Cyhr1, Cysteine and histidine-rich protein 1 in Mus musculus

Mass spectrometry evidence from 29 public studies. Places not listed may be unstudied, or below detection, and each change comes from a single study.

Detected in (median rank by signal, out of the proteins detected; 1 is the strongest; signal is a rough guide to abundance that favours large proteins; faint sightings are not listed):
- round spermatids [rank 3300 of 5200 (1 study)]
- microglia [rank 3600 of 6200 (3 studies, 3100 to 4000)]
- embryonic cerebral cortex [rank 3700 of 6200 (2 studies, 3600 to 3800)]
- cerebral cortex [rank 4000 of 6800 (1 study)]
- skin fibroblasts [rank 3600 of 5400 (1 study)]
- somites [rank 4200 of 7500 (1 study)]
- bone marrow-derived macrophages [rank 4200 of 7000 (2 studies, 3600 to 4700)]
- cultured microglia [rank 4200 of 7000 (1 study)]
- neural progenitor cells [rank 4100 of 6300 (1 study)]
- embryonic fibroblasts [rank 4700 of 8200 (3 studies, 4000 to 4700)]
- anterior presomitic mesoderm [rank 4600 of 7500 (1 study)]
- stomach [rank 4700 of 7700 (1 study)]
- embryo head [rank 4700 of 7400 (1 study)]
- posterior presomitic mesoderm [rank 4900 of 7400 (1 study)]
- Th2 cells [rank 4900 of 7200 (1 study)]
- lung [rank 5300 of 7900 (1 study)]
- BV-2 cells [rank 5400 of 8100 (1 study)]
- gonadal white adipocytes [rank 5300 of 7600 (1 study)]
- IMG microglial cells [rank 5600 of 8300 (1 study)]
- glomeruli [rank 6100 of 9700 (1 study)]

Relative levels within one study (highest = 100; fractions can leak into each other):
- microglia 100, cultured microglia 41, BV-2 cells 19
- fractions of neural stem cells: cytosol 100, whole 44, nucleus 13

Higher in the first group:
- primary B cells from mouse lymph nodes, activated in culture | rapamycin vs no rapamycin, both with anti-IgM + anti-CD40 + IL-4 | 3.3-fold (n=3)
- immortalized mouse embryonic fibroblasts | Lonp1 siRNA knockdown (48 h) vs non-targeting siRNA | quantified only in LONP1 KD (n=3)
- mouse embryonic stem cell-derived gastruloids | 120 h vs 0 h | 1.7-fold (n=3)
- cultured mouse keratinocytes co-cultured with dermal fibroblasts | Foxn1 overexpression vs GFP control, both in normoxia | 1.5-fold
- CD11b-positive microglia isolated from cerebrum of mice | APP NL-G-F knock-in vs wild type, 12 months old | 1.7-fold (n=3)
- oocytes isolated from mouse ovaries | postnatal day 5 vs day 2 | 2.2-fold (n=6)

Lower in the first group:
- primary B cells from mouse lymph nodes, activated in culture | LPS + IL-4 stimulation vs naive | 3.9-fold (n=3)
- livers of adult female mice after 24 h fasting | hepatocyte Tsc1 knockout with RagA GTP vs wild type | 1.7-fold (n=4)
- acutely isolated (CD11b MACS) microglia from mice | Cln3Δex7/8 homozygous vs control, at 12 months of age | 1.5-fold (n=4)

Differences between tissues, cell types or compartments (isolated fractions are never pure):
- mouse neural stem cells | nucleus vs whole cell input | 3-fold lower (n=4)
- mouse neural stem cells | nucleus vs cytosol | 6.8-fold lower (n=4)